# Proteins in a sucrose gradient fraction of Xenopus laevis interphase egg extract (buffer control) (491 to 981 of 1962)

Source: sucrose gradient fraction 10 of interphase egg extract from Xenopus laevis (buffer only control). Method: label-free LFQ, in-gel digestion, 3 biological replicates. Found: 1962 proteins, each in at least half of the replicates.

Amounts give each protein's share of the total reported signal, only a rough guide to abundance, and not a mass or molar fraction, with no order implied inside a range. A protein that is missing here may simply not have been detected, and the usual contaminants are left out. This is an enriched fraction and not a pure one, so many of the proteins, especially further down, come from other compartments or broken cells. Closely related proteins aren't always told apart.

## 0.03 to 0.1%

| Gene name | Protein name |
| --- | --- |
| A0A8J1KN09 | Polypeptide N-acetylgalactosaminyltransferase |
| A0A8J1M547 | RAB6A, member RAS oncogene family S homeolog isoform X1 |
| aaas.L | aladin isoform X1 |
| aldh16a1.S | MGC114846 protein |
| atp2b1.S | Calcium-transporting ATPase |
| atp5mf.S | ATP synthase subunit f, mitochondrial |
| caprin1.S | cell cycle associated protein 1 S homeolog isoform X2 |
| cdnf.L | cerebral dopamine neurotrophic factor isoform X1 |
| cdv3.L | protein CDV3 homolog B isoform X1 |
| ckap5-a | Cytoskeleton-associated protein 5-A |
| ckb.L | creatine kinase |
| cyb5a.L | MGC80327 protein |
| cyb5a.S | cytochrome b5 |
| dapl1.S | Death-associated protein-like 1.S |
| decr2.L | Peroxisomal 2,4-dienoyl-CoA reductase [(3E)-enoyl-CoA-producing] |
| dhrs7.L | dehydrogenase/reductase (SDR family) member 7 L homeolog |
| eif2d.S | Lgtn protein |
| elavl1-b | ELAV-like protein 1-B |
| emc4 | ER membrane protein complex subunit 4 |
| fip1l1.S | Pre-mRNA 3-end-processing factor FIP1 |
| grhpr.2.L | LOC398508 protein |
| hnrnpa1.S | Helix-destabilizing protein |
| hnrnpab.L | Hnrpab-prov protein |
| hnrnpdl-a | Heterogeneous nuclear ribonucleoprotein D-like-A |
| hnrnpdl-b | Heterogeneous nuclear ribonucleoprotein D-like-B |
| hspa1l.S | Hsc70 protein |
| kpnb1 | Importin subunit beta |
| ktn1.L | kinectin isoform X1 |
| lmf2.S | Lipase maturation factor |
| lrpap1.L | alpha-2-macroglobulin receptor-associated protein |
| mdh1.L | Malate dehydrogenase |
| metap2.L | Methionine aminopeptidase 2 |
| MGC53066 | Ferritin |
| MGC69154 | Programmed cell death protein 4 |
| MGC82602 | MGC82602 protein |
| mtdh.L | protein LYRIC isoform X1 |
| nop58.S | nucleolar protein 58 |
| odr4 | Protein odr-4 homolog |
| pa2g4.L | ErbB3-binding protein 1 |
| parp1 | Poly [ADP-ribose] polymerase 1 |
| pdia5.S | protein disulfide-isomerase A5 |
| pgk1.L | Phosphoglycerate kinase |
| phb1.L | Prohibitin |
| pigt.L | LOC494735 protein |
| psmd1.L | 26S proteasome non-ATPase regulatory subunit 1 |
| ptbp1.L | HnRNP I-related RNA transport protein VgRBP60 |
| pura.S | Pura-prov protein |
| Q498H8 | MGC84744 protein |
| Q7ZY44 | Ilf2-prov protein |
| Q7ZYR1 | Rpl3-prov protein |
| rangap1.L | RAN GTPase activating protein 1 |
| rheb.S | GTP-binding protein Rheb |
| rpl19 | Large ribosomal subunit protein eL19 |
| rpl23.S | 60S ribosomal protein L23 |
| rpl27.S | 60S ribosomal protein L27 |
| rpl36 | Large ribosomal subunit protein eL36 |
| rps9.S | 40S ribosomal protein S9 |
| rtcb.L | RNA-splicing ligase RtcB homolog |
| sdf2l1.L | LOC496057 protein |
| sod1-b | Superoxide dismutase [Cu-Zn] B |
| ssb-a | Lupus La protein homolog A |
| tf-a | Serotransferrin-A |
| thoc6.L | THO complex 6 L homeolog isoform X1 |
| tmed7.L | MGC86295 protein |
| tmem214-a | Transmembrane protein 214-A |
| tmx3 | Protein disulfide-isomerase TMX3 |
| ttc37 | Tetratricopeptide repeat protein 37 |
| tyw1 | S-adenosyl-L-methionine-dependent tRNA 4-demethylwyosine synthase TYW1 |
| ubr4.S | E3 ubiquitin-protein ligase UBR4 isoform X1 |
| upk1a.L | MGC81390 protein |
| usp10-a | Ubiquitin carboxyl-terminal hydrolase 10-A |
| vwa5a.2.L | von Willebrand factor A domain containing 5A, gene 2 L homeolog isoform X1 |
| wdhd1 | WD repeat and HMG-box DNA-binding protein 1 |

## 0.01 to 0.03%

| Gene name | Name |
| --- | --- |
| A0A1L8EMN4 | Dynein light chain roadblock |
| A0A1L8FDD5 | pre-B-cell leukemia transcription factor-interacting protein 1 isoform X1 |
| A0A1L8GCR3 | trifunctional enzyme subunit beta, mitochondrial |
| A0A1L8GGS6 | RING-box protein 1 |
| A0A1L8GLL3 | splicing factor 3B subunit 3 |
| A0A1L8H4P4 | DNA-directed RNA polymerase subunit |
| A0A1L8H9N8 | ras-related protein Rab-5B isoform X1 |
| A0A1L8HQK3 | BRI3-binding protein |
| A0A1L8I0E8 | AP complex subunit beta |
| A0A1L8I1Z6 | transportin-1 |
| A0A8J0QH08 | selenoprotein F S homeolog precursor |
| A0A8J0UBT0 | glycoprotein M6B L homeolog isoform X1 |
| A0A8J0UD33 | serine/arginine-rich splicing factor 3 isoform X1 |
| A0A8J1KZG6 | epiplakin-like |
| A0A8J1L0B3 | ATP-dependent 6-phosphofructokinase |
| A0AUT0 | Transmembrane 9 superfamily member |
| A5D6R5 | Nucleolar protein 10 |
| acox1.S | Acyl-coenzyme A oxidase |
| acox2.L | Acyl-coenzyme A oxidase |
| acsl1.L | Long-chain-fatty-acid--CoA ligase |
| actr2-b/actr2-a | Actin-related protein 2-B |
| adpgkl.L | ADP-dependent glucokinase isoform X1 |
| adrm1-a | Proteasomal ubiquitin receptor ADRM1-A |
| adsl.L | Adenylosuccinate lyase |
| agpat3.S | 1-acylglycerol-3-phosphate O-acyltransferase 3 S homeolog |
| agps.L | Alkylglycerone-phosphate synthase |
| aldh3a2.S | Aldehyde dehydrogenase |
| alg3.S | Dol-P-Man:Man(5)GlcNAc(2)-PP-Dol alpha-1,3-mannosyltransferase |
| alox12b.S | MGC85124 protein |
| amacr.L | alpha-methylacyl-CoA racemase L homeolog |
| anapc1.S | anaphase-promoting complex subunit 1 isoform X1 |
| ano10.L | Anoctamin |
| anxa1.S | Annexin |
| anxa5.S | Annexin |
| anxa7 | Annexin A7 |
| aspscr1.S | LOC495145 protein |
| atad2.L | ATPase family AAA domain-containing protein 2 isoform X1 |
| atad2b.S | ATPase family AAA domain-containing protein 2B isoform X1 |
| atl2 | Atlastin-2 |
| atl2.S | atlastin-2-like isoform X1 |
| atp13a1.L | ATPase type 13A1 L homeolog |
| atp1b3 | Sodium/potassium-transporting ATPase subunit beta-3 |
| atp2a2.S | Calcium-transporting ATPase |
| atp5f1b.S | ATP synthase subunit beta |
| atp5pb.S | ATP synthase subunit b |
| atp5pd.S | ATP synthase subunit d, mitochondrial |
| atp6s14 | V-type proton ATPase subunit F |
| atp6v0a1 | V-type proton ATPase 116 kDa subunit a1 |
| atp6v0d1.L | V-type proton ATPase subunit |
| atp6v1e1.S | V-type proton ATPase subunit E 1 |
| atxn2.S | ataxin-2 isoform X1 |
| b3glct.L | LOC100127336 protein |
| capza1 | F-actin-capping protein subunit alpha-1 |
| capzb.S | F-actin-capping protein subunit beta |
| cars1 | Cysteine--tRNA ligase, cytoplasmic |
| ccdc47.L | PAT complex subunit CCDC47-like |
| cd63l.L | Tetraspanin |
| cdk5rap3.S | CDK5 regulatory subunit-associated protein 3 isoform X1 |
| cisd1.L | CDGSH iron sulfur domain 1 L homeolog |
| ckap4.L | MGC115278 protein |
| cldn6.2.S | Claudin |
| cldn7.S | Claudin |
| clns1a.L | Methylosome subunit pICln |
| clptm1.S | cleft lip and palate transmembrane protein 1 homolog |
| cnot1.L | CCR4-NOT transcription complex subunit 1 isoform X1 |
| cnpy1 | Protein canopy homolog 1 |
| cnpy3 | Protein canopy homolog 3 |
| colgalt1-a | Procollagen galactosyltransferase 1-A |
| colgalt1-b | Procollagen galactosyltransferase 1-B |
| copb1.S | Coatomer subunit beta |
| cox6a1.L | Cytochrome c oxidase subunit |
| cpsf1.L | cleavage and polyadenylation specificity factor subunit 1 isoform X1 |
| cse1l | Exportin-2 |
| csnk2a1 | Casein kinase II subunit alpha |
| ctsc.S | Dipeptidyl peptidase 1 |
| ctsv.L | cathepsin L2 isoform X1 |
| cxadr.L | coxsackievirus and adenovirus receptor homolog isoform X1 |
| cyp17a1.L | Steroid 17-alpha-hydroxylase/17,20 lyase |
| dad1.L | Dolichyl-diphosphooligosaccharide--protein glycosyltransferase subunit DAD1 |
| dbn1.L | drebrin isoform X1 |
| dctn4.S | dynactin subunit 4 isoform X1 |
| dctn6.L | Dynactin subunit 6 |
| ddx5.L | Probable ATP-dependent RNA helicase DDX5 |
| dera.S | deoxyribose-phosphate aldolase |
| dgcr8.L | MGC78846 protein |
| dhrs13.L | LOC494661 protein |
| dhx9 | ATP-dependent RNA helicase A protein |
| dkc1.L | H/ACA ribonucleoprotein complex subunit DKC1 isoform X1 |
| dnajc3.L | Cg8286-prov protein |
| dnpep.S | Aspartyl aminopeptidase |
| dsp.L | desmoplakin isoform X1 |
| dvr1 | Protein DVR-1 |
| dync1li1.S | Dynein light intermediate chain |
| dync2h1.L | Cytoplasmic dynein 2 heavy chain 1 |
| dynll2.L | Dynein light chain |
| ech1.L | enoyl-CoA hydratase 1, peroxisomal L homeolog isoform X1 |
| eif2s1.L | Eukaryotic translation initiation factor 2 subunit 1 |
| eif2s2.L | Eukaryote initiation factor 2 beta |
| eif2s2.S | MGC130708 protein |
| eif2s3.S | protein-synthesizing GTPase |
| eif3j | Eukaryotic translation initiation factor 3 subunit J |
| eif3m.L | Eukaryotic translation initiation factor 3 subunit M |
| eif4g1.L | eukaryotic translation initiation factor 4 gamma 1 isoform X1 |
| eif5a.S | Eukaryotic translation initiation factor 5A |
| emc6 | ER membrane protein complex subunit 6 |
| eml4 | Echinoderm microtubule-associated protein-like 4 |
| epabp-a | Embryonic polyadenylate-binding protein A |
| fam3c | Protein FAM3C |
| farsa-b | Phenylalanine--tRNA ligase alpha subunit B |
| fkbp14.L | peptidylprolyl isomerase |
| fkbp8.L | peptidylprolyl isomerase |
| fscn | Fascin |
| fubp3.L | far upstream element-binding protein 3 |
| fuca1.L | Alpha-L-fucosidase |
| g3bp1.L | GTPase activating protein (SH3 domain) binding protein 1 L homeolog isoform X1 |
| gatad2a.S | Uncharacterized protein LOC100158394 isoform X1 |
| gcn1.S | eIF-2-alpha kinase activator GCN1-like |
| get3 | ATPase GET3 |
| glg1.L | Golgi apparatus protein 1 |
| glt8d1 | Glycosyltransferase 8 domain-containing protein 1 |
| gnb1 | Guanine nucleotide-binding protein G(I)/G(S)/G(T) subunit beta-1 |
| got1.S | Aspartate aminotransferase |
| got2.L | Aspartate aminotransferase |
| gpaa1.L | glycosylphosphatidylinositol anchor attachment 1 L homeolog isoform X1 |
| gpi.S | Glucose-6-phosphate isomerase |
| grn.L | granulin L homeolog isoform X1 |
| gsn.L | Gelsolin |
| gstk1.L | Glutathione S-transferase kappa |
| gstt1.L | glutathione transferase |
| h4c4.L | Histone H4 |
| h6pd.S | GDH/6PGL endoplasmic bifunctional protein isoform X1 |
| hadha.L | enoyl-CoA hydratase |
| hadha.S | enoyl-CoA hydratase |
| hba-l5.L | MGC82702 protein |
| hdac1-a/hdac1-b | Probable histone deacetylase 1-A |
| hm13.S | minor histocompatibility antigen H13 isoform X1 |
| hmgb2.S | MGC52825 protein |
| hnrnpa0.L | LOC398455 protein |
| hnrnpc | Heterogeneous nuclear ribonucleoprotein C |
| hnrnpk.S | Heterogeneous nuclear ribonucleoprotein K |
| hnrnpl.L | heterogeneous nuclear ribonucleoprotein L |
| hnrnpl.S | heterogeneous nuclear ribonucleoprotein L |
| hnrnpm.L | heterogeneous nuclear ribonucleoprotein M isoform X1 |
| hnrnpu.S | Scaffold attachment factor A |
| hsd17b12-b | Very-long-chain 3-oxoacyl-CoA reductase-B |
| hsdl2 | Hydroxysteroid dehydrogenase-like protein 2 |
| hspa9.L | Stress-70 protein, mitochondrial |
| hspe1.L | 10 kDa heat shock protein, mitochondrial |
| ikbip.S | IKBKB interacting protein S homeolog |
| ints12 | Integrator complex subunit 12 |
| ints3.S | integrator complex subunit 3 isoform X1 |
| ipo5.S | Kap beta 3 protein |
| irag2.L | inositol 1,4,5-triphosphate receptor associated 2 |
| itgb1-a | Integrin beta-1-A |
| itprid2.L | protein ITPRID2 isoform X1 |
| kars1.S | Lysine--tRNA ligase |
| kcmf1 | E3 ubiquitin-protein ligase KCMF1 |
| kpna2.L | Importin subunit alpha |
| krtcap2.L | Keratinocyte-associated protein 2 |
| LOC108695484 | plectin-like isoform X1 |
| LOC108697701 | vesicle-associated membrane protein 3 |
| LOC108703922 | Uncharacterized protein LOC108703922 |
| LOC108704039 | constitutive coactivator of PPAR-gamma-like protein 1 homolog |
| LOC108704466 | HECT-type E3 ubiquitin transferase |
| LOC108704467 | filamin-A isoform X1 |
| LOC108704485 | procollagen galactosyltransferase 1 isoform X1 |
| LOC108704859 | Programmed cell death protein 4 |
| LOC108705351 | Beta-hexosaminidase |
| LOC108707348 | elongation factor 2 |
| LOC108708824 | piwi-like protein 1 |
| LOC108709719 | eukaryotic translation initiation factor 5B isoform X1 |
| LOC108711332 | mucin-3A isoform X1 |
| LOC108713401 | microtubule-associated protein 1S |
| LOC108716102 | heat shock protein HSP 90-beta isoform X1 |
| LOC108716684 | protein FAM98A |
| LOC108719847 | supervillin isoform X1 |
| LOC121393045 | 60S ribosomal protein L13 |
| LOC398139 | Aconitate hydratase, mitochondrial |
| LOC398563 | LOC398563 protein |
| macrod1.S | ADP-ribose glycohydrolase MACROD1 isoform X1 |
| magt1 | Dolichyl-diphosphooligosaccharide--protein glycosyltransferase subunit MAGT1 |
| map4.S | Microtubule-associated protein |
| mapre1.S | Microtubule-associated protein RP/EB family member 1 |
| mars1.L | Methionine--tRNA ligase, cytoplasmic |
| mbd3.S | Methyl-CpG binding protein MBD3 long form |
| mboat7 | Membrane-bound acylglycerophosphatidylinositol O-acyltransferase mboat7 |
| mcm2 | DNA replication licensing factor mcm2 |
| mdh1 | Malate dehydrogenase, cytoplasmic |
| mdh2.L | Malate dehydrogenase |
| metap1 | Methionine aminopeptidase 1 |
| MGC76132.L | Ferritin |
| MGC82327 | Glutathione S-transferase omega |
| MGC82578 | Surfeit locus protein 4 |
| MGC82636 | Fatty acid-binding protein, adipocyte |
| MGC84136 | MGC84136 protein |
| mgst3.L | LOC495981 protein |
| mmcm6 | Maternal DNA replication licensing factor mcm6 |
| mmgt1-b | ER membrane protein complex subunit 5-B |
| mogat1.L | Acyltransferase |
| mt-atp8 | ATP synthase protein 8 |
| mt-co2 | Cytochrome c oxidase subunit 2 |
| mta2.L | Metastasis associated 1-like protein |
| mthfd1.L | C-1-tetrahydrofolate synthase, cytoplasmic |
| mthfsd | Methenyltetrahydrofolate synthase domain-containing protein |
| mtus1 | Microtubule-associated tumor suppressor 1 homolog |
| muc5acl.S | IgGFc-binding protein |
| myef2.L | MGC131089 protein |
| myh10.S | myosin, heavy chain 10, non-muscle S homeolog isoform X1 |
| myh9.S | myosin-9 |
| myo5a.S | unconventional myosin-Va isoform X1 |
| naa15.S | N(Alpha)-acetyltransferase 15, NatA auxiliary subunit S homeolog |
| nap1l1-a | Nucleosome assembly protein 1-like 1-A |
| nap1l1-b | Nucleosome assembly protein 1-like 1-B |
| ncln.S | Nicalin |
| ncstn.S | Nicastrin |
| ndc1 | Nucleoporin NDC1 |
| ndc1.L | Nucleoporin NDC1 |
| ndrg3 | Protein NDRG3 |
| ndufs1.L | NADH-ubiquinone oxidoreductase 75 kDa subunit, mitochondrial |
| nedd1.L | NEDD1 gamma-tubulin ring complex targeting factor L homeolog |
| nol9.L | polynucleotide 5-hydroxyl-kinase NOL9 |
| nomo3.S | nodal modulator 3 |
| npm2.L | Npm-A protein |
| nsun2 | RNA cytosine-C(5)-methyltransferase NSUN2 |
| nudt16 | U8 snoRNA-decapping enzyme |
| nup107.S | Nuclear pore complex protein |
| nup153 | Nuclear pore complex protein Nup153 |
| nup153.S | nuclear pore complex protein Nup153-like |
| nup160.L | MGC78785 protein |
| nup205.S | MGC83295 protein |
| nup35.S | Nucleoporin NUP53 |
| nup85 | Nuclear pore complex protein Nup85 |
| nup93 | Nuclear pore complex protein Nup93 |
| nup98l.L | Nuclear pore complex protein Nup98-Nup96 |
| O57468 | 14-3-3 protein epsilon |
| ovos2.L | Uncharacterized protein LOC431886 isoform X1 |
| P02281 | Histone H2B 1.1 |
| P18709 | Vitellogenin-A2 |
| p4ha1.S | procollagen-proline 4-dioxygenase |
| p4ha2.L | procollagen-proline 4-dioxygenase |
| Pabpn1l-a | Embryonic polyadenylate-binding protein 2-A |
| Pabpn1l-b | Embryonic polyadenylate-binding protein 2-B |
| pacsin3.S | protein kinase C and casein kinase substrate in neurons 3 S homeolog isoform X1 |
| paics.S | MGC84289 protein |
| patl1 | Protein PAT1 homolog 1 |
| pcna | Proliferating cell nuclear antigen |
| pdcd4.L | Programmed cell death protein 4 |
| pdcd6ip | Programmed cell death 6-interacting protein |
| pgam1.L | Phosphoglycerate mutase |
| phb1.S | Prohibitin |
| phb2.S | Prohibitin |
| pi4k2b | Phosphatidylinositol 4-kinase type 2-beta |
| plk1 | Serine/threonine-protein kinase PLK1 |
| pofut1.L | GDP-fucose protein O-fucosyltransferase 1 |
| poglut1.S | protein O-glucosyltransferase 1 S homeolog isoform X1 |
| polr3b.S | DNA-directed RNA polymerase subunit beta |
| polr3d.L | polymerase (RNA) III (DNA directed) polypeptide D, 44kDa L homeolog isoform X1 |
| polr3e.L | MGC78924 protein |
| polr3f.L | DNA-directed RNA polymerase III subunit RPC6 |
| prdx5.L | Peroxiredoxin-5 |
| prdx6.L | Peroxiredoxin-6 |
| prpf3.S | U4/U6 small nuclear ribonucleoprotein Prp3 |
| prrc2b.S | protein PRRC2B isoform X1 |
| prrc2c.L | protein PRRC2C isoform X1 |
| prxl2a | Peroxiredoxin-like 2A |
| psma3.S | Proteasome subunit alpha type |
| psma4.S | Proteasome subunit alpha type |
| psmd11.L | 26S proteasome non-ATPase regulatory subunit 11 |
| psmd7.S | 26S proteasome non-ATPase regulatory subunit 7 |
| pum3.L | Pumilio homolog 3 |
| purb-b/purb-a | Transcriptional regulator protein Pur-beta-B |
| Q0P3S2 | Dynein light intermediate chain |
| Q3KPZ8 | U6 snRNA-associated Sm-like protein LSm1 |
| Q5FWP1 | MGC85116 protein |
| Q5U5A5 | U6 snRNA-associated Sm-like protein LSm4 |
| Q6AZT1 | MGC81677 protein |
| Q6AZV3 | 60S ribosomal protein L17 |
| Q6DCM1 | Ubqln2-prov protein |
| Q6GLM7 | MGC84702 protein |
| Q6NTT0 | 2-iminobutanoate/2-iminopropanoate deaminase |
| Q6NTU4 | protein deglycase |
| Q6NTY0 | Surfeit locus protein 4 |
| Q7SZT3 | V-type proton ATPase subunit G |
| Q7T0M8 | Phenylalanine--tRNA ligase beta subunit |
| Q7ZWW5 | ATP binding cassette subfamily F member 2 L homeolog |
| Q7ZXW2 | Rnp24-prov protein |
| Q7ZY15 | ER membrane protein complex subunit 3 |
| Q7ZY90 | procollagen-lysine 5-dioxygenase |
| Q7ZYM5 | Sdcbp protein |
| Q9I9M9 | ADP/ATP translocase |
| Q9PUI2 | CKIe protein |
| rab11fip1.L | rab11 family-interacting protein 1 |
| rab11fip5.L | Rab11 family-interacting protein 5 |
| rab5d.L | RAB5D, member RAS oncogene family L homeolog |
| ralb-b | Ras-related protein ralB-B |
| rbbp7/rbbp4-b/rbbp4-a | Histone-binding protein RBBP7 |
| rdh16.2.L | Uncharacterized protein LOC399015 isoform X1 |
| rer1.L | Protein RER1 |
| rfc1.L | Replication factor C subunit 1 |
| rhoa.L | MGC64296 protein |
| rif1.S | Rif1 protein |
| rnf112.S | RING finger protein 112 |
| rpl18a.L | 60S ribosomal protein L18a |
| rpl28.S | 60S ribosomal protein L28 |
| rpl29.L | 60S ribosomal protein L29 |
| rpl31 | Large ribosomal subunit protein eL31 |
| rpl34.L | 60S ribosomal protein L34 |
| rpl35.L | 60S ribosomal protein L35 |
| rpl36a.L | ribosomal protein L36a L homeolog isoform X1 |
| rpl6.S | 60S ribosomal protein L6 |
| rplp2.L | 60S acidic ribosomal protein P2 |
| rplp2.S | 60S acidic ribosomal protein P2 |
| rplp2l.S | 60S acidic ribosomal protein P2 |
| rps2.S | 40S ribosomal protein S2 |
| rps20.S | 40S ribosomal protein S20 |
| rps29.S | 40S ribosomal protein S29 |
| rps3a-b | Small ribosomal subunit protein eS1B |
| rrbp1.L | ribosome-binding protein 1 isoform X1 |
| rrm1.S | Ribonucleoside-diphosphate reductase |
| rtn3-b | Reticulon-3-B |
| rtraf.S | RNA transcription, translation and transport factor protein |
| sart3.L | squamous cell carcinoma antigen recognized by T-cells 3 |
| scamp3.L | Secretory carrier-associated membrane protein |
| scfd1.L | MGC83661 protein |
| sec61g | Protein transport protein Sec61 subunit gamma |
| sec63.S | MGC80164 protein |
| sel1l.L | sSEL1L adaptor subunit of ERAD E3 ubiquitin ligase L homeolog isoform X1 |
| senp3.L | LOC495227 protein |
| serpina6 | Serine protease inhibitor A6 |
| sf3b1 | Splicing factor 3B subunit 1 |
| sf3b2.S | splicing factor 3B subunit 2 isoform X1 |
| sigmar1 | Sigma non-opioid intracellular receptor 1 |
| sil1 | Nucleotide exchange factor SIL1 |
| skiv2l.L | helicase SKI2W |
| slc12a9 | Solute carrier family 12 member 9 |
| slc25a3.S | Phosphate carrier protein, mitochondrial |
| smarca4.S | Brg1 |
| smarcc1.L | SWI/SNF related, matrix associated, actin dependent regulator of chromatin, subfamily c, member 1 L homeolog |
| smarce1.S | SWI/SNF-related matrix-associated actin-dependent regulator of chromatin subfamily E member 1 isoform X2 |
| smc4 | Structural maintenance of chromosomes protein 4 |
| smn1.S | survival motor neuron protein 1 isoform X1 |
| snrnp70 | U1 small nuclear ribonucleoprotein 70 kDa |
| snrpd1.S | Small nuclear ribonucleoprotein Sm D1 |
| snu13 | NHP2-like protein 1 |
| spcs1.L | Signal peptidase complex subunit 1 |
| spcs2.S | Signal peptidase complex subunit 2 |
| sri.L | LOC100037199 protein |
| srpk1.S | SRSF protein kinase 1 S homeolog isoform X1 |
| srsf6.L | B52-prov protein |
| srsf9.S | LOC495254 protein |
| ssr1.L | Translocon-associated protein subunit alpha |
| ssr3.S | Translocon-associated protein subunit gamma |
| st13.L | MGC79131 protein |
| stim1.L | stromal interaction molecule 1 L homeolog isoform X1 |
| stip1 | Stress-induced-phosphoprotein 1 |
| strap.S | Strap protein |
| stx12.L | syntaxin-12 |
| stx7.L | MGC53161 protein |
| sumf2.L | inactive C-alpha-formylglycine-generating enzyme 2 |
| sumo3 | Small ubiquitin-related modifier 3 |
| sun1.L | SUN domain-containing protein 1 isoform X1 |
| sympk | Symplekin |
| syncrip.S | MGC78820 protein |
| sypl1.L | synaptophysin-like protein 1 isoform X1 |
| tagln2.S | Transgelin |
| taldo1.L | Transaldolase |
| tars1.L | threonine--tRNA ligase |
| tex10.S | testis expressed 10 S homeolog isoform X1 |
| thoc1.L | THO complex 1 protein L homeolog isoform X1 |
| thoc2.L | THO complex subunit 2 |
| tm9sf2.S | Transmembrane 9 superfamily member |
| tmco1.S | Calcium load-activated calcium channel |
| tmed9.L | transmembrane emp24 domain-containing protein 9 |
| tmem205 | Transmembrane protein 205 |
| tmem209.L | Transmembrane protein 209 |
| tmem214-b | Transmembrane protein 214-B |
| tmem43.L | transmembrane protein 43 isoform X1 |
| tmpo.L | thymopoietin L homeolog isoform X1 |
| top2a.L | DNA topoisomerase 2 |
| tpi1.L | Triosephosphate isomerase |
| tpp2.L | Tripeptidyl-peptidase 2 |
| trip11.L | thyroid receptor-interacting protein 11 |
| tuba | Tubulin alpha chain |
| tubgcp3.L | Gamma-tubulin complex component |
| tubgcp4.L | Gamma-tubulin complex component |
| tubgcp6.L | tubulin gamma complex associated protein 6 L homeolog isoform X1 |
| uba1.S | E1 ubiquitin-activating enzyme |
| ube2i | SUMO-conjugating enzyme UBC9 |
| ubxn4.S | UBX domain-containing protein 4 isoform X1 |
| ufl1.L | E3 UFM1-protein ligase 1 |
| uroc1.L | urocanate hydratase |
| vamp2 | Vesicle-associated membrane protein 2 |
| vapbl.S | vesicle-associated membrane protein-associated protein B/C isoform X1 |
| vat1.L | MGC82953 protein |
| vdac2 | Non-selective voltage-gated ion channel VDAC2 |
| vdac3.L | Voltage-dependent anion-selective channel protein 3 |
| vma12.L | MGC132241 protein |
| wdr18.S | WD repeat-containing protein 18 |
| wdr33.L | pre-mRNA 3 end processing protein WDR33 isoform X1 |
| wdr77 | Methylosome protein WDR77 |
| XB5727280.L | Uncharacterized protein XB5727280.L |
| XB5730473.L | Uncharacterized protein XB5730473.L isoform X1 |
| XB5759208.L | protein brambleberry isoform X1 |
| XB5796436.L | LOC100037213 protein |
| XB5909790.S | MGC80314 protein |
| XB5997770.L | Protein-L-isoaspartate O-methyltransferase |
| yif1b-a/yif1b-b | Protein YIF1B-A |
| ythdf1.L | YTH N(6)-methyladenosine RNA binding protein 1 L homeolog isoform X1 |
| ywhab-b/ywhab-a | 14-3-3 protein beta/alpha-B |
| ywhaq.L | 14-3-3 protein theta |
| ywhaq.S | Ywhaq-prov protein |
| ywhaz.S | 14-3-3 protein zeta a |
| zar2.L | Zygote arrest protein 2.L |
| znf598.S | RING-type E3 ubiquitin transferase |
| zp4.L | MGC154888 protein |
| zp4.S | Lzpb-a protein |
| zpax.L | Egg envelope component ZPAX |
| zpy1.L | Uncharacterized protein zpy1.L isoform X2 |